**RGS6 (Regulator of G protein signaling 6) in Macaca fascicularis**

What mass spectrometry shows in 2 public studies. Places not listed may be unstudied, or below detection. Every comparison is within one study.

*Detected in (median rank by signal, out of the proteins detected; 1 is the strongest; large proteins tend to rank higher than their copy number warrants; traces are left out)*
  cerebral cortex  no. 1800 of 5300 (1 study)
  spinal cord  no. 3000 of 5200 (1 study)

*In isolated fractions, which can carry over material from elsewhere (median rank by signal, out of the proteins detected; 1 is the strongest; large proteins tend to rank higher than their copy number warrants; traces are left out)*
  cerebral cortex, synaptosomes  no. 2000 of 7900 (1 study)